## Echs1 – Enoyl-CoA hydratase, mitochondrial in Mus musculus (entries 1 to 280 of 561)

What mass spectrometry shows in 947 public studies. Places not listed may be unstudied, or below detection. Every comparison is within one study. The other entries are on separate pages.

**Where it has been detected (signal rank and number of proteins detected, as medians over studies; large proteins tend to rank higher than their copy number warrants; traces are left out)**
- adipose tissue — no. 70 of 6500 (1 study)
- brown adipose tissue — no. 54 of 3800 (12 studies, middle half 37 to 63)
- left ventricle — no. 69 of 4600 (7 studies, 50 to 160)
- right ventricle — no. 93 of 4800 (4 studies, 73 to 150)
- kidney tubules — no. 110 of 6100 (2 studies, 85 to 130)
- gastric epithelial cells — no. 100 of 4400 (1 study)
- submandibular gland — no. 100 of 3900 (1 study)
- left atrium — no. 120 of 5300 (2 studies, 67 to 170)
- hepatocytes — no. 100 of 3600 (6 studies, 65 to 720)
- gonadal adipose tissue — no. 150 of 6400 (1 study)
- heart left ventricle — no. 96 of 2500 (8 studies, middle half 82 to 100)
- intestinal epithelial cells — no. 170 of 7300 (1 study)
- right atrium — no. 150 of 5500 (2 studies, 73 to 220)
- sublingual gland — no. 130 of 3900 (1 study)
- stomach — no. 190 of 7700 (3 studies, 160 to 720)
- orthotopic ovarian tumor — no. 67 of 930 (1 study)
- heart — no. 130 of 3300 (40 studies, middle half 90 to 150)
- kidney — no. 160 of 4600 (29 studies, middle half 140 to 220)
- cardiomyocytes — no. 99 of 1600 (4 studies, 73 to 140)
- muscle-tendon junction — no. 150 of 3400 (1 study)
- epididymal white adipose tissue — no. 180 of 4800 (5 studies, 110 to 520)
- heart infarct border zone — no. 140 of 2900 (1 study)
- liver — no. 170 of 4300 (99 studies, middle half 130 to 230)
- subcutaneous white adipose tissue — no. 210 of 6100 (3 studies, 160 to 230)
- subcutaneous adipose tissue — no. 220 of 6200 (2 studies, 190 to 260)
- visceral adipose tissue — no. 230 of 6300 (2 studies, 210 to 240)
- colon epithelium (Mus musculus with Citrobacter rodentium) — no. 230 of 6300 (1 study)
- type II pneumocytes — no. 120 of 1600 (1 study)
- astrocytes — no. 260 of 6800 (2 studies)
- reprogrammed hepatocytes — no. 210 of 3800 (1 study)
- gonadal white adipocytes — no. 310 of 7600 (1 study)
- circle of Willis — no. 250 of 4000 (1 study)
- mixed forebrain culture — no. 230 of 3300 (1 study)
- thoracic aorta — no. 260 of 4400 (2 studies, 160 to 370)
- NSC-34 cells — no. 320 of 6300 (1 study)
- primary hepatocytes — no. 290 of 4900 (2 studies, 180 to 390)
- diaphragm — no. 320 of 6100 (1 study)
- ovary — no. 340 of 6900 (2 studies, 290 to 390)
- large intestine — no. 350 of 7300 (1 study)
- splenic red pulp macrophages — no. 350 of 6400 (1 study)
- aortic root — no. 220 of 2400 (1 study)
- Y1 cells — no. 260 of 3400 (1 study)
- soleus muscle — no. 260 of 3500 (8 studies, middle half 210 to 310)
- peritoneal macrophages — no. 380 of 6800 (1 study)
- Purkinje cells — no. 240 of 2600 (1 study)
- kidney cortex — no. 200 of 1700 (2 studies, 130 to 260)
- pancreas — no. 330 of 4800 (4 studies, 230 to 900)
- kidney (Mus musculus with Mouse kidney parvovirus) — no. 220 of 2100 (1 study)
- microglia — no. 380 of 6000 (9 studies, middle half 320 to 430)
- AML12 cells — no. 310 of 4100 (3 studies, 240 to 670)
- spinal cord stem cell cultures — no. 370 of 4900 (1 study)
- cultured microglia — no. 450 of 7000 (1 study)
- mini-oocytes — no. 420 of 6000 (1 study)
- colon epithelial cells — no. 370 of 4700 (5 studies, 84 to 1300)
- pancreatic islets — no. 400 of 5500 (7 studies, 300 to 1000)
- muscle — no. 320 of 3500 (3 studies, 170 to 390)
- glomerulus — no. 360 of 4200 (5 studies, 170 to 1100)
- small intestine epithelium — no. 360 of 4200 (2 studies, 170 to 550)
- kidney glomerulus — no. 520 of 8800 (1 study)
- distal colon — no. 440 of 6000 (1 study)
- proximal colon — no. 440 of 5900 (1 study)
- gastrocnemius muscle — no. 300 of 2700 (7 studies, 250 to 440)
- middle cerebral artery — no. 190 of 1100 (1 study)
- extensor digitorum longus muscle — no. 340 of 3400 (2 studies, 190 to 480)
- hematopoietic progenitor cells — no. 470 of 6600 (1 study)
- spinal cord macrophages — no. 540 of 8400 (1 study)
- cecum — no. 380 of 4200 (1 study)
- germinal vesicle oocytes — no. 360 of 3800 (2 studies, 250 to 480)
- cortical thymic epithelial cells — no. 320 of 2900 (1 study)
- Hoxb8-FL cells — no. 310 of 2600 (1 study)
- EpH4 cells — no. 260 of 1800 (1 study)
- triceps brachii muscle — no. 280 of 2000 (1 study)
- aorta — no. 340 of 2800 (6 studies, 310 to 490)
- primary neurons — no. 460 of 5000 (2 studies, 370 to 540)
- neural stem cells — no. 390 of 3600 (4 studies, 340 to 840)
- colon enterocytes — no. 250 of 1500 (1 study)
- lung fibroblasts — no. 550 of 7100 (1 study)
- fetal liver HSPCs — no. 400 of 3800 (1 study)
- glomeruli — no. 650 of 9700 (1 study)
- skeletal muscle — no. 360 of 3000 (18 studies, middle half 280 to 400)
- spinal cord — no. 380 of 3300 (6 studies, 300 to 610)
- lung — no. 480 of 5000 (22 studies, middle half 340 to 590)
- brain endothelial cells — no. 370 of 3100 (7 studies, 160 to 730)
- quadriceps muscle — no. 380 of 3100 (3 studies, 300 to 410)
- blastocyst — no. 440 of 4200 (5 studies, 310 to 1200)
- ventral tegmental area — no. 390 of 3200 (1 study)
- trachea — no. 250 of 1300 (1 study)
- small intestine — no. 550 of 6000 (2 studies, 390 to 700)
- tibialis anterior muscle — no. 310 of 1900 (4 studies, 200 to 460)
- mesangial cells — no. 420 of 3500 (1 study)
- muscle stem cells — no. 540 of 5900 (2 studies, 450 to 630)
- sperm — no. 460 of 4200 (3 studies, 300 to 620)
- paw skin — no. 590 of 6900 (2 studies, 580 to 610)
- colon absorptive progenitor cells — no. 290 of 1600 (1 study)
- flexor digitorum brevis muscle — no. 300 of 1700 (1 study)
- kidney medullary cells — no. 480 of 4200 (1 study)
- intestinal organoids — no. 500 of 4600 (3 studies, 410 to 600)
- midbrain — no. 540 of 5100 (1 study)
- alveolar type 2 cells — no. 460 of 3700 (1 study)
- metaphase II oocytes — no. 310 of 1600 (1 study)
- rectus femoris muscle — no. 400 of 2700 (1 study)
- anterior presomitic mesoderm — no. 680 of 7500 (1 study)
- pancreatic beta cells — no. 410 of 2700 (2 studies, 250 to 570)
- cardiac outflow tract — no. 620 of 6200 (1 study)
- prefrontal cortex — no. 600 of 5600 (4 studies, 440 to 840)
- ileum — no. 490 of 3800 (2 studies, 220 to 770)
- pluripotent stem cells — no. 670 of 7000 (1 study)
- N9 microglia — no. 640 of 6300 (1 study)
- testis — no. 580 of 5200 (9 studies, middle half 400 to 700)
- C2C12 myotubes — no. 490 of 3700 (4 studies, 430 to 730)
- macrophages — no. 600 of 5500 (2 studies, 310 to 890)
- pancreatic cancer organoids — no. 580 of 5100 (1 study)
- thymus — no. 720 of 7900 (2 studies, 680 to 760)
- cortical cultures — no. 530 of 4200 (1 study)
- cortical cultures (Mus musculus with Human alphaherpesvirus 1) — no. 520 of 4100 (1 study)
- skeletal muscle fibers — no. 330 of 1700 (2 studies, 120 to 540)
- lung adenocarcinoma cells — no. 610 of 5500 (1 study)
- prostate — no. 460 of 3100 (2 studies, 430 to 490)
- frontal cortex — no. 440 of 2800 (2 studies, 380 to 500)
- somites — no. 720 of 7500 (1 study)
- hepatoma cells — no. 780 of 8600 (1 study)
- small cell lung cancer cells — no. 640 of 5700 (1 study)
- intestine — no. 660 of 6000 (4 studies, 450 to 1500)
- liver-recruited macrophages — no. 580 of 4600 (1 study)
- pancreatic epithelial cells — no. 620 of 5400 (1 study)
- hypothalamus — no. 540 of 3900 (9 studies, middle half 490 to 740)
- colon crypt stem cells — no. 340 of 1600 (1 study)
- GT1-7 cells — no. 520 of 3700 (1 study)
- hippocampus — no. 550 of 4000 (48 studies, middle half 450 to 670)
- striatum — no. 580 of 4600 (10 studies, middle half 500 to 710)
- Hepa 1-6 cells — no. 680 of 6100 (2 studies, 600 to 760)
- 1-cell embryo — no. 390 of 2000 (2 studies, 260 to 520)
- colon (Mus musculus with Citrobacter rodentium) — no. 600 of 4700 (1 study)
- cochlea — no. 310 of 1300 (1 study)
- B16 cells — no. 660 of 5600 (1 study)
- neural retina — no. 700 of 6200 (2 studies, 630 to 770)
- cortical neurons — no. 620 of 4900 (9 studies, middle half 510 to 730)
- posterior presomitic mesoderm — no. 760 of 7400 (1 study)
- hippocampal neurons — no. 760 of 7300 (2 studies, 390 to 1100)
- colon — no. 510 of 3300 (12 studies, middle half 400 to 520)
- cerebellum — no. 540 of 3600 (11 studies, middle half 460 to 760)
- thalamus — no. 640 of 5200 (2 studies, 590 to 700)
- ear dermis — no. 400 of 2000 (1 study)
- brain — no. 600 of 4400 (44 studies, middle half 460 to 740)
- cortex — no. 530 of 3400 (4 studies, 460 to 740)
- bone marrow-derived dendritic cells — no. 490 of 2900 (2 studies, 420 to 560)
- 2-cell embryo — no. 400 of 1800 (2 studies, 240 to 550)
- dorsal root ganglion — no. 820 of 7900 (3 studies, 510 to 1400)
- sciatic nerve — no. 680 of 5500 (6 studies, 450 to 1200)
- Hoxb8-derived macrophages — no. 660 of 5100 (2 studies, 480 to 850)
- bone marrow-derived dendritic cells (Mus musculus with Murine coronavirus) — no. 470 of 2600 (1 study)
- 3T3-L1 adipocytes — no. 510 of 3000 (1 study)
- cultured hippocampal neurons — no. 620 of 4400 (1 study)
- B16-F10 cells — no. 810 of 7400 (1 study)
- back skin — no. 570 of 3600 (1 study)
- glomerular endothelial cells — no. 610 of 4000 (1 study)
- corpus callosum — no. 690 of 5100 (2 studies, 550 to 830)
- forebrain — no. 670 of 4700 (2 studies, 320 to 1000)
- cortical astrocytes — no. 610 of 3900 (2 studies, 560 to 670)
- intestinal crypts — no. 640 of 4100 (1 study)
- cancer-associated fibroblasts — no. 750 of 5500 (1 study)
- LM3 cells — no. 760 of 5800 (1 study)
- cortical GFP-negative cells — no. 640 of 3900 (2 studies, 620 to 650)
- blood progenitor cells — no. 930 of 8300 (1 study)
- olfactory bulb — no. 590 of 3200 (2 studies, 410 to 760)
- MII oocytes — no. 640 of 3800 (4 studies, 360 to 1200)
- pancreatic cancer cells — no. 880 of 7100 (1 study)
- back skin dermis — no. 450 of 1900 (1 study)
- colonic mucus — no. 410 of 1500 (1 study)
- brainstem — no. 610 of 3300 (1 study)
- cerebral cortex — no. 710 of 4400 (16 studies, middle half 550 to 870)
- iKras PDAC cells — no. 760 of 5100 (1 study)
- peritoneal exudate cells — no. 740 of 4700 (1 study)
- skin fibroblasts — no. 780 of 5400 (1 study)
- spinal cord neural stem cells — no. 780 of 5400 (1 study)
- NCU10K cells — no. 640 of 3600 (1 study)
- leukemia stem cells — no. 840 of 6100 (2 studies, 670 to 1000)
- AML cells — no. 800 of 5600 (1 study)
- IMG microglial cells — no. 950 of 7700 (2 studies, 670 to 1200)
- BV-2 cells — no. 850 of 6000 (5 studies, 590 to 2300)
- mIMCD-3 cells — no. 780 of 5100 (2 studies, 610 to 950)
- colon secretory progenitor cells — no. 370 of 1100 (1 study)
- suprachiasmatic nucleus — no. 430 of 1500 (1 study)
- late 2-cell embryo — no. 810 of 5200 (2 studies, 610 to 1000)
- cornea — no. 380 of 1100 (1 study)
- TtT/GF cells — no. 500 of 2000 (1 study)
- MEF cells — no. 810 of 5100 (1 study)
- granulosa cells — no. 640 of 3200 (1 study)
- motor cortex — no. 520 of 2100 (1 study)
- 4-cell embryo — no. 480 of 1700 (4 studies, 190 to 1100)
- peritoneal mast cells — no. 790 of 4700 (1 study)
- full-grown oocytes — no. 650 of 3200 (2 studies, 420 to 890)
- LLC cells — no. 860 of 5500 (1 study)
- tenocytes — no. 920 of 6200 (1 study)
- carotid artery — no. 200 of 300 (1 study)
- morula — no. 580 of 2400 (4 studies, 240 to 1100)
- fibroblasts — no. 950 of 6400 (2 studies, 670 to 1200)
- bone marrow inflammatory monocytes — no. 970 of 6700 (1 study)
- preosteoclasts — no. 900 of 5600 (1 study)
- small mesenteric artery — no. 400 of 1100 (1 study)
- bone marrow-derived macrophages — no. 800 of 4300 (12 studies, middle half 680 to 1200)
- lymph node fibroblastic reticular cells — no. 650 of 2800 (1 study)
- cortical neurons (Mus musculus with West Nile virus) — no. 860 of 4800 (1 study)
- femur — no. 750 of 3700 (2 studies, 620 to 890)
- cortico-hippocampal neurons — no. 760 of 3800 (1 study)
- Paneth cells (Mus musculus with Salmonella enterica) — no. 840 of 4600 (1 study)
- late 1-cell embryo — no. 900 of 5200 (2 studies, 670 to 1100)
- Paneth cells — no. 840 of 4600 (1 study)
- bone marrow monocytes — no. 800 of 4100 (1 study)
- marginal zone B cells — no. 880 of 4900 (1 study)
- splenic marginal zone B cells — no. 890 of 4900 (1 study)
- blood basophils — no. 770 of 3700 (1 study)
- lung tumor — no. 900 of 5000 (2 studies, 730 to 1100)
- jejunum — no. 940 of 5400 (3 studies, 370 to 1400)
- liver sinusoidal endothelial cells — no. 1000 of 6500 (1 study)
- Hoxb8 progenitor cells — no. 880 of 4800 (1 study)
- neural progenitor cells — no. 810 of 4000 (2 studies, 460 to 1200)
- kidney abscess (Mus musculus with Staphylococcus aureus) — no. 590 of 2100 (1 study)
- spleen — no. 1100 of 7000 (10 studies, middle half 750 to 1600)
- forearm bone — no. 1000 of 6400 (1 study)
- spleen T cells — no. 750 of 3300 (1 study)
- pelvis — no. 1000 of 6100 (1 study)
- lymph node T cells — no. 1100 of 7000 (1 study)
- primary myoblasts — no. 920 of 5000 (2 studies, 860 to 980)
- immortalized bone marrow-derived macrophages — no. 860 of 4400 (5 studies, 520 to 2000)
- embryonic cerebral cortex — no. 1000 of 6200 (2 studies, 890 to 1200)
- nucleus accumbens — no. 540 of 1700 (4 studies, 460 to 570)
- head — no. 1000 of 5800 (1 study)
- RAW264.7 cells — no. 940 of 5100 (4 studies, 330 to 1400)
- Neuro-2a cells — no. 970 of 5200 (4 studies, 580 to 1500)
- osteoclasts — no. 790 of 3400 (1 study)
- tendon — no. 730 of 3000 (2 studies, 270 to 1200)
- medial prefrontal cortex — no. 660 of 2400 (1 study)
- preMegE bone marrow progenitors — no. 880 of 4200 (1 study)
- 8-cell embryo — no. 590 of 1900 (4 studies, 190 to 1100)
- activated CD4+ T cells — no. 920 of 4600 (2 studies, 750 to 1100)
- CGR8 cells — no. 1100 of 6000 (1 study)
- alveolar macrophages — no. 860 of 4000 (1 study)
- preCFU-E bone marrow progenitors — no. 910 of 4400 (1 study)
- pulmonary artery smooth muscle cells — no. 640 of 2200 (1 study)
- lacrimal gland — no. 530 of 1500 (1 study)
- urine — no. 500 of 1300 (2 studies, 440 to 570)
- calvarial osteoblasts — no. 990 of 4800 (1 study)
- seminal vesicle — no. 340 of 560 (1 study)
- forepaw — no. 840 of 3500 (1 study)
- CD4+ T cells — no. 1100 of 6100 (9 studies, middle half 770 to 1200)
- neuroblastoma tumor — no. 1300 of 8200 (2 studies, 560 to 2100)
- lung neutrophils — no. 920 of 4000 (2 studies, 770 to 1100)
- T cells — no. 1000 of 5100 (4 studies, 800 to 1700)
- bone marrow-derived macrophages (Mus musculus with Mycobacterium avium) — no. 680 of 2100 (1 study)
- embryo — no. 1100 of 5400 (2 studies, 970 to 1200)
- hematopoietic stem cells — no. 580 of 1500 (3 studies, 380 to 1000)
- renal proximal tubule cells — no. 670 of 2000 (1 study)
- oocytes — no. 670 of 2000 (7 studies, 170 to 1200)
- skin — no. 760 of 2600 (4 studies, 480 to 1200)
- superior mesenteric artery — no. 740 of 2400 (1 study)
- bone marrow — no. 1000 of 4400 (4 studies, 640 to 1300)
- Renca cells — no. 460 of 920 (1 study)
- medial forebrain bundle — no. 580 of 1500 (1 study)
- Th17 cells — no. 1000 of 4600 (2 studies, 830 to 1200)
- bEnd.3 cells — no. 1100 of 5300 (2 studies, 1000 to 1200)
- cerebral microvessels — no. 740 of 2300 (1 study)
- embryonic stem cells — no. 1100 of 4900 (26 studies, middle half 770 to 1300)
- C2C12 cells — no. 1200 of 6100 (2 studies, 1000 to 1400)
- forebrain excitatory neurons — no. 1100 of 4700 (1 study)
- calvaria — no. 1100 of 4600 (1 study)
- lineage-negative bone marrow cells — no. 1000 of 4000 (1 study)
- ventral mesencephalon — no. 600 of 1500 (1 study)
- aortic arch — no. 650 of 1700 (3 studies, 200 to 1000)
- spleen B cells — no. 1200 of 5900 (2 studies, 1200 to 1300)
- abscess interface (Mus musculus with Staphylococcus aureus) — no. 750 of 2200 (1 study)
- J774A.1 cells — no. 1200 of 5900 (1 study)
- CD8+ T cells — no. 1300 of 6500 (15 studies, middle half 990 to 1500)
- retinal progenitor cells — no. 1100 of 4700 (1 study)
- gonadal white adipose tissue — no. 530 of 1000 (1 study)
- immortalized macrophages — no. 960 of 3400 (2 studies, 930 to 990)
- naive CD4+ T cells — no. 910 of 3100 (3 studies, 760 to 1300)
- podocytes — no. 1200 of 5500 (2 studies, 480 to 2000)
- retina — no. 920 of 3100 (15 studies, middle half 740 to 980)
- LSK hematopoietic stem and progenitor cells — no. 650 of 1500 (1 study)